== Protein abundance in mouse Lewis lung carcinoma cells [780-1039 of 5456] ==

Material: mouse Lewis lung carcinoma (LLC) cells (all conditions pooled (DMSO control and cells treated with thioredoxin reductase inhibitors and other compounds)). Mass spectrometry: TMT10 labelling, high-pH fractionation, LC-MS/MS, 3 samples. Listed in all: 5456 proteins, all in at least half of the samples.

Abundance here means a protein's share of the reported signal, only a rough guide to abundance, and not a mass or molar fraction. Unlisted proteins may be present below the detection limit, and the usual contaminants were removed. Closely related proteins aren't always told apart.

rank	gene	protein_name	amount (%)
780	Anxa7	Annexin A7	0.035
781	Nifk	MKI67 FHA domain-interacting nucleolar phosphoprotein	0.035
782	Zyx	Zyxin	0.034
783	Ppp1ca	Serine/threonine-protein phosphatase PP1-alpha catalytic subunit	0.034
784	Ddx42	ATP-dependent RNA helicase DDX42	0.034
785	Vdac3	Non-selective voltage-gated ion channel VDAC3	0.034
786	Cul2	Cullin-2	0.034
787	Pcbp2	Poly(rC)-binding protein 2	0.034
788	Trmt5	tRNA (guanine(37)-N(1))-methyltransferase	0.034
789	Ctps1	CTP synthase 1	0.034
790	Sri	Sorcin	0.034
791	Ddx6	Probable ATP-dependent RNA helicase DDX6	0.034
792	Eps8	Epidermal growth factor receptor kinase substrate 8	0.034
793	Idh3b	Isocitrate dehydrogenase	0.034
794	Casp3	Caspase-3	0.034
795	Rrp1b	Ribosomal RNA processing protein 1 homolog B	0.034
796	Capzb	F-actin-capping protein subunit beta	0.034
797	Atp5pd	ATP synthase peripheral stalk subunit d, mitochondrial	0.034
798	Hmox2	Heme oxygenase 2	0.034
799	Prdx2	Peroxiredoxin-2	0.034
800	Mrto4	mRNA turnover protein 4 homolog	0.034
801	Fxr2	RNA-binding protein FXR2	0.034
802	Pdlim5	PDZ and LIM domain protein 5	0.034
803	Lbr	Delta(14)-sterol reductase LBR	0.034
804	Smu1	WD40 repeat-containing protein SMU1	0.034
805	Prmt5	Protein arginine N-methyltransferase 5	0.034
806	Prpf4	U4/U6 small nuclear ribonucleoprotein Prp4	0.034
807	Fkbp3	Peptidyl-prolyl cis-trans isomerase FKBP3	0.034
808	U2af2	Splicing factor U2AF 65 kDa subunit	0.034
809	Rpl9	Large ribosomal subunit protein uL6	0.034
810	Gm49804	Small ribosomal subunit protein eS10	0.034
811	Lmnb2	Lamin-B2	0.034
812	Pdha1	Pyruvate dehydrogenase E1 component subunit alpha, somatic form, mitochondrial	0.034
813	Uqcrc1	Cytochrome b-c1 complex subunit 1, mitochondrial	0.034
814	Vwa5a	von Willebrand factor A domain-containing protein 5A	0.034
815	Myo1c	Unconventional myosin-Ic	0.034
816	Dnajc7	DnaJ homolog subfamily C member 7	0.033
817	Usp15	Ubiquitin carboxyl-terminal hydrolase 15	0.033
818	Ttll12	Tubulin--tyrosine ligase-like protein 12	0.033
819	Sugt1	Protein SGT1 homolog	0.033
820	Ccar1	Cell division cycle and apoptosis regulator protein 1	0.033
821	RTRAF	RNA transcription, translation and transport factor protein	0.033
822	Acad9	Complex I assembly factor ACAD9, mitochondrial	0.033
823	Trip12	E3 ubiquitin-protein ligase TRIP12	0.033
824	Ube2o	(E3-independent) E2 ubiquitin-conjugating enzyme UBE2O	0.033
825	Wdr43	WD repeat-containing protein 43	0.033
826	Baiap2	BAR/IMD domain-containing adapter protein 2	0.033
827	Acadm	Medium-chain specific acyl-CoA dehydrogenase, mitochondrial	0.033
828	Pxn	Paxillin	0.033
829	Snrpa1	U2 small nuclear ribonucleoprotein A'	0.033
830	Dlst	Dihydrolipoyllysine-residue succinyltransferase component of 2-oxoglutarate dehydrogenase complex, mitochondrial	0.033
831	Stk24	Serine/threonine-protein kinase 24	0.033
832	Psma5	Proteasome subunit alpha type-5	0.033
833	Ranbp3	Ran-binding protein 3	0.033
834	Grpel1	GrpE protein homolog 1, mitochondrial	0.033
835	Opa1	Dynamin-like GTPase OPA1, mitochondrial	0.033
836	Dis3	Exosome complex exonuclease RRP44	0.033
837	Rpl37a	Large ribosomal subunit protein eL43	0.033
838	Wnk1	Serine/threonine-protein kinase WNK1	0.033
839	Zfr	Zinc finger RNA-binding protein	0.033
840	Cdv3	Protein CDV3	0.033
841	Golgb1	Golgin B1	0.033
842	Dnajc8	DnaJ homolog subfamily C member 8	0.032
843	Anxa6	Annexin	0.032
844	Map2k1	Dual specificity mitogen-activated protein kinase kinase 1	0.032
845	Arf1	ADP-ribosylation factor 1	0.032
846	Psmd5	26S proteasome non-ATPase regulatory subunit 5	0.032
847	Hmgb2	High mobility group protein B2	0.032
848	Tfam	Transcription factor A, mitochondrial	0.032
849	Cpne1	Copine-1	0.032
850	Lrrfip1	Leucine-rich repeat flightless-interacting protein 1	0.032
851	Idh3a	Isocitrate dehydrogenase [NAD] subunit alpha, mitochondrial	0.032
852	Thumpd1	THUMP domain-containing protein 1	0.032
853	Farsa	Phenylalanine--tRNA ligase alpha subunit	0.032
854	Rpl27	Large ribosomal subunit protein eL27	0.032
855	Rps25	Small ribosomal subunit protein eS25	0.032
856	Ap2a2	AP-2 complex subunit alpha-2	0.032
857	Echs1	Enoyl-CoA hydratase, mitochondrial	0.032
858	Tpm3	Tropomyosin 3, gamma	0.032
859	Fxr1	RNA-binding protein FXR1	0.032
860	Tsr1	Pre-rRNA-processing protein TSR1 homolog	0.032
861	Rpl18	Large ribosomal subunit protein eL18	0.032
862	Luc7l3	Luc7-like protein 3	0.032
863	Hspa14	Heat shock 70 kDa protein 14	0.032
864	Snx6	Sorting nexin-6	0.032
865	Eml2	Echinoderm microtubule-associated protein-like 2	0.032
866	Ogdhl	2-oxoglutarate dehydrogenase-like, mitochondrial	0.032
867	Wdr3	WD repeat-containing protein 3	0.032
868	Luc7l2	Putative RNA-binding protein Luc7-like 2	0.032
869	Sart1	U4/U6.U5 tri-snRNP-associated protein 1	0.032
870	Ppp1r7	Protein phosphatase 1 regulatory subunit 7	0.032
871	Sec24c	SEC24 homolog C, COPII coat complex component	0.032
872	Gatm	Glycine amidinotransferase, mitochondrial	0.032
873	Macroh2a1	Core histone macro-H2A.1	0.032
874	Elp2	Elongator complex protein 2	0.032
875	Clasp1	CLIP-associating protein 1	0.032
876	Rps7	Small ribosomal subunit protein eS7	0.032
877	Timm44	Mitochondrial import inner membrane translocase subunit TIM44	0.032
878	C1qbp	Complement component 1 Q subcomponent-binding protein, mitochondrial	0.032
879	Cdc5l	Cell division cycle 5-like protein	0.032
880	Snw1	SNW domain-containing protein 1	0.031
881	Fus	RNA-binding protein FUS	0.031
882	Sub1	Activated RNA polymerase II transcriptional coactivator p15	0.031
883	Rab6a	Ras-related protein Rab-6A	0.031
884	Lgals3	Galectin-3	0.031
885	H1-0	Histone H1.0	0.031
886	Septin11	Septin-11	0.031
887	Txnl1	Thioredoxin-like protein 1	0.031
888	Prdx5	Peroxiredoxin-5, mitochondrial	0.031
889	Arhgef7	Rho guanine nucleotide exchange factor 7	0.031
890	Lig3	DNA ligase 3	0.031
891	Atp2b1	Plasma membrane calcium-transporting ATPase 1	0.031
892	Mmut	Methylmalonyl-CoA mutase, mitochondrial	0.031
893	Eif3g	Eukaryotic translation initiation factor 3 subunit G	0.031
894	Eif3h	Eukaryotic translation initiation factor 3 subunit H	0.031
895	Eif3j1/Eif3j2	Eukaryotic translation initiation factor 3 subunit J-A	0.031
896	Srm	Spermidine synthase	0.031
897	Prpf19	Pre-mRNA-processing factor 19	0.031
898	Ppp4r3a	Serine/threonine-protein phosphatase 4 regulatory subunit 3A	0.031
899	Snx5	Sorting nexin-5	0.031
900	Atp1b3	Sodium/potassium-transporting ATPase subunit beta-3	0.031
901	Capg	Macrophage-capping protein	0.031
902	Pmpca	Mitochondrial-processing peptidase subunit alpha	0.031
903	Srsf6	Serine/arginine-rich splicing factor 6	0.031
904	Ctsb	Cathepsin B	0.031
905	Hnrnpdl	Heterogeneous nuclear ribonucleoprotein D-like	0.031
906	Efl1	Elongation factor-like GTPase 1	0.031
907	Cops2	COP9 signalosome complex subunit 2	0.031
908	Sec23b	Protein transport protein Sec23B	0.031
909	Cobll1	Cordon-bleu protein-like 1	0.031
910	Edc4	Enhancer of mRNA-decapping protein 4	0.031
911	Rps23	Small ribosomal subunit protein uS12	0.031
912	Zc3h15	Zinc finger CCCH domain-containing protein 15	0.031
913	Pitpna	Phosphatidylinositol transfer protein alpha isoform	0.031
914	Eif3f	Eukaryotic translation initiation factor 3 subunit F	0.031
915	Prp4k	Serine/threonine-protein kinase PRP4 homolog	0.03
916	Cnn2	Calponin-2	0.03
917	Psmd8	26S proteasome non-ATPase regulatory subunit 8	0.03
918	Nup54	Nuclear pore complex protein Nup54	0.03
919	Plin3	Perilipin-3	0.03
920	Adnp	Activity-dependent neuroprotector homeobox protein	0.03
921	Map4k5	Mitogen-activated protein kinase kinase kinase kinase 5	0.03
922	Snrpd2	Small nuclear ribonucleoprotein Sm D2	0.03
923	Stt3a	Dolichyl-diphosphooligosaccharide--protein glycosyltransferase subunit STT3A	0.03
924	Fdps	Farnesyl pyrophosphate synthase	0.03
925	Hmgn5	High mobility group nucleosome-binding domain-containing protein 5	0.03
926	Inf2	Inverted formin-2	0.03
927	Rpl12	Large ribosomal subunit protein uL11	0.03
928	Cat	Catalase	0.03
929	Prps1	Ribose-phosphate pyrophosphokinase 1	0.03
930	Zfp638	Zinc finger protein 638	0.03
931	Rpl36	Large ribosomal subunit protein eL36	0.03
932	Ybx1	Y-box-binding protein 1	0.03
933	Rpl23a	Large ribosomal subunit protein uL23	0.03
934	Bin1	Myc box-dependent-interacting protein 1	0.03
935	Rbbp6	E3 ubiquitin-protein ligase RBBP6	0.03
936	Ap3d1	AP-3 complex subunit delta-1	0.03
937	Cpsf3	Cleavage and polyadenylation specificity factor subunit 3	0.03
938	Mat2a	S-adenosylmethionine synthase isoform type-2	0.03
939	Mphosph10	U3 small nucleolar ribonucleoprotein protein MPP10	0.03
940	Rps24	Small ribosomal subunit protein eS24	0.03
941	Arhgef2	Rho guanine nucleotide exchange factor 2	0.03
942	Lrrc40	Leucine-rich repeat-containing protein 40	0.03
943	Actr2	Actin-related protein 2	0.03
944	Rbpj	Recombining binding protein suppressor of hairless	0.03
945	Hsd17b12	Very-long-chain 3-oxoacyl-CoA reductase	0.03
946	Rbm25	RNA-binding protein 25	0.03
947	Rnmt	mRNA cap guanine-N(7) methyltransferase	0.03
948	Mta1	Metastasis-associated protein MTA1	0.03
949	Aprt	Adenine phosphoribosyltransferase	0.03
950	Wbp11	WW domain-binding protein 11	0.03
951	Gstm2	Glutathione S-transferase Mu 2	0.03
952	Ik	Protein Red	0.03
953	Plcb3	1-phosphatidylinositol 4,5-bisphosphate phosphodiesterase beta-3	0.03
954	Pola1	DNA polymerase alpha catalytic subunit	0.03
955	Tbl3	Transducin beta-like protein 3	0.03
956	Smarcc1	SWI/SNF complex subunit SMARCC1	0.03
957	Xpot	Exportin-T	0.03
958	Skic3	Superkiller complex protein 3	0.029
959	Nqo1	NAD(P)H dehydrogenase [quinone] 1	0.029
960	Ddost	Dolichyl-diphosphooligosaccharide--protein glycosyltransferase 48 kDa subunit	0.029
961	Ftl1	Ferritin light chain 1	0.029
962	Cdc73	Parafibromin	0.029
963	Mapre1	Microtubule-associated protein RP/EB family member 1	0.029
964	Anln	Anillin	0.029
965	Nol11	Nucleolar protein 11	0.029
966	Uchl5	Ubiquitin carboxyl-terminal hydrolase isozyme L5	0.029
967	Rab3gap2	Rab3 GTPase-activating protein non-catalytic subunit	0.029
968	Adprh	ADP-ribosylhydrolase ARH1	0.029
969	Utp6	U3 small nucleolar RNA-associated protein 6 homolog	0.029
970	Nup160	Nuclear pore complex protein Nup160	0.029
971	Csnk2a2	Casein kinase II subunit alpha'	0.029
972	Dtymk	Thymidylate kinase	0.029
973	Gps1	COP9 signalosome complex subunit 1	0.029
974	Ddx39a	ATP-dependent RNA helicase DDX39A	0.029
975	Picalm	Phosphatidylinositol-binding clathrin assembly protein	0.029
976	Map1s	Microtubule-associated protein 1S	0.029
977	Clic4	Chloride intracellular channel protein 4	0.029
978	Scp2	Sterol carrier protein 2	0.029
979	Ap1g1	AP-1 complex subunit gamma-1	0.029
980	Spart	Spartin	0.029
981	Dnajc2	DnaJ homolog subfamily C member 2	0.029
982	Nvl	Nuclear valosin-containing protein-like	0.029
983	Ptcd3	Small ribosomal subunit protein mS39	0.029
984	Fubp3	Far upstream element (FUSE) binding protein 3	0.029
985	Nln	Neurolysin, mitochondrial	0.029
986	Acads	Short-chain specific acyl-CoA dehydrogenase, mitochondrial	0.029
987	Coro1b	Coronin-1B	0.029
988	Hectd1	E3 ubiquitin-protein ligase HECTD1	0.029
989	Ltn1	E3 ubiquitin-protein ligase listerin	0.029
990	Clpx	ATP-dependent clpX-like chaperone, mitochondrial	0.029
991	Eif4g3	Eukaryotic translation initiation factor 4 gamma 3	0.029
992	Vrk1	Serine/threonine-protein kinase VRK1	0.029
993	Tm9sf3	Transmembrane 9 superfamily member 3	0.028
994	Sec63	Translocation protein SEC63 homolog	0.028
995	Ncbp1	Nuclear cap-binding protein subunit 1	0.028
996	Dhfr	Dihydrofolate reductase	0.028
997	Prkcsh	Glucosidase 2 subunit beta	0.028
998	Thoc2	THO complex subunit 2	0.028
999	Aldh7a1	Alpha-aminoadipic semialdehyde dehydrogenase	0.028
1000	Parn	Poly(A)-specific ribonuclease PARN	0.028
1001	Dglucy	D-glutamate cyclase, mitochondrial	0.028
1002	Utp4	U3 small nucleolar RNA-associated protein 4 homolog	0.028
1003	Etfb	Electron transfer flavoprotein subunit beta	0.028
1004	Plxnb2	Plexin-B2	0.028
1005	Paf1	RNA polymerase II-associated factor 1 homolog	0.028
1006	Usp39	Ubiquitin carboxyl-terminal hydrolase 39	0.028
1007	Mthfd2	Bifunctional methylenetetrahydrofolate dehydrogenase/cyclohydrolase, mitochondrial	0.028
1008	Ndufv1	NADH dehydrogenase [ubiquinone] flavoprotein 1, mitochondrial	0.028
1009	Erlin2	Erlin-2	0.028
1010	Aacs	Acetoacetyl-CoA synthetase	0.028
1011	Nipbl	Nipped-B-like protein	0.028
1012	Acaa2	3-ketoacyl-CoA thiolase, mitochondrial	0.028
1013	Btf3	Transcription factor BTF3	0.028
1014	Ampd2	AMP deaminase 2	0.028
1015	Tpm4	Tropomyosin alpha-4 chain	0.028
1016	Dnajb1	DnaJ homolog subfamily B member 1	0.028
1017	Suclg1	Succinate--CoA ligase [ADP/GDP-forming] subunit alpha, mitochondrial	0.028
1018	Psma7	Proteasome subunit alpha type-7	0.028
1019	Mtx2	Metaxin-2	0.028
1020	Farp1	FERM, ARHGEF and pleckstrin domain-containing protein 1	0.028
1021	Sh3pxd2b	SH3 and PX domain-containing protein 2B	0.028
1022	Rpl31	Large ribosomal subunit protein eL31	0.028
1023	Ipo4	Importin-4	0.028
1024	Cops3	COP9 signalosome complex subunit 3	0.027
1025	Srpra	Signal recognition particle receptor subunit alpha	0.027
1026	Acot9	Acyl-coenzyme A thioesterase 9, mitochondrial	0.027
1027	Nudt5	ADP-sugar pyrophosphatase	0.027
1028	Cdc42	Cell division control protein 42 homolog	0.027
1029	Apeh	Acylamino-acid-releasing enzyme	0.027
1030	Drg1	Developmentally-regulated GTP-binding protein 1	0.027
1031	Rpl21	Large ribosomal subunit protein eL21	0.027
1032	Bms1	BMS1 homolog, ribosome assembly protein (Yeast)	0.027
1033	Vbp1	Prefoldin subunit 3	0.027
1034	Rab11b	Ras-related protein Rab-11B	0.027
1035	Cpsf2	Cleavage and polyadenylation specificity factor subunit 2	0.027
1036	Emc1	ER membrane protein complex subunit 1	0.027
1037	Sh3gl1	Endophilin-A2	0.027
1038	Cbx5	Chromobox protein homolog 5	0.027
1039	Uap1l1	UDP-N-acetylhexosamine pyrophosphorylase-like protein 1	0.027